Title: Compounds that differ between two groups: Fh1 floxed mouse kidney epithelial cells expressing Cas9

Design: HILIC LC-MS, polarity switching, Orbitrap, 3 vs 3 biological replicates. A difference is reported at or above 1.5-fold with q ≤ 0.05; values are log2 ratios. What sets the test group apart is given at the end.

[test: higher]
S-(2-Succinyl)cysteine: +9.2; Succinyladenosine: +7.4; Adenylosuccinic acid: +6.7; S-Succinylglutathione: +6.6; Argininosuccinic acid: +6.0; SAICAR: +4.6; gamma-Glutamylcysteine: +4.1; Fumaric acid: +3.3; Succinic acid: +2.4; Phosphoenolpyruvic acid: +2.0; Choline: +1.8; Cysteic acid: +1.6; NADH: +1.6; Cysteinylglycine: +1.4.
Glutathione: +1.2; IMP: +1.1; N6,N6,N6-Trimethyllysine: +1.1; 4-Hydroxyphenylpyruvic acid: +1.1; NADP+: +1.0; Glyceraldehyde 3-phosphate: +1.0; N-Acetylarginine: +0.9; ADP-ribose: +0.9; Glucuronic acid: +0.9; Pantothenic acid: +0.8; Lactic acid: +0.8; Coenzyme A: +0.7; CDP-choline: +0.7; CAR 2:0: +0.7.
Glutathione disulfide: +0.6; Dihydroorotic acid: +0.6; GDP-fucose: +0.6.

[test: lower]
Ophthalmic acid: -5.3; CAR 3:0: -3.9; Phosphocreatine: -3.7; N-Acetylaspartic acid: -3.7; Malic acid: -2.9; Aspartic acid: -2.8; N-Acetylglutamic acid: -2.5; Phosphoserine: -2.3; dCTP: -2.1; CAR 5:0: -2.1; CAR 4:0: -1.9; N-Acetylaspartylglutamic acid: -1.8; Orotidine: -1.8; Glutamic acid: -1.6; CAR 16:1: -1.6.
dTTP: -1.5; Proline: -1.4; Aconitic acid: -1.4; Cystathionine: -1.3; N-Acetylserine: -1.3; CAR 14:0: -1.2; Betaine: -1.2; CTP: -1.1; 2-Oxoglutaric acid: -1.1; UTP: -1.0; Cytidine: -0.9; CDP: -0.9; Carnitine: -0.9; Pyruvic acid: -0.8; CMP: -0.8.
6-Phosphogluconic acid: -0.8; Citric acid: -0.8; Cytosine: -0.7; UDP: -0.7; 2-Oxoisovaleric acid: -0.6; Phosphocholine: -0.6.

The two groups: Fh1 knockout vs Fh1 floxed, both with Cas9 only. A clone of mouse kidney epithelial cells lacking Fh1 was compared with the parental cells carrying floxed Fh1 alleles, both expressing Cas9 without a guide. Fumarate hydratase converts fumarate to malate in the TCA cycle, and its inherited loss predisposes to hereditary leiomyomatosis and renal cell carcinoma. Accumulated fumarate covalently modifies cysteine thiols, a process called succination.

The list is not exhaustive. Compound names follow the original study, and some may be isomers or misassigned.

Fumaric acid rises about tenfold, and the succination products S-(2-succinyl)cysteine and S-succinylglutathione increase roughly 570-fold and 95-fold. Argininosuccinic acid, adenylosuccinic acid, SAICAR and succinyladenosine also accumulate, consistent with fumarate backing up the urea-cycle and purine-synthesis steps that normally release it, while malic and aspartic acid fall. The knockout is a single clone, so smaller changes without an obvious link to fumarate may reflect clonal differences.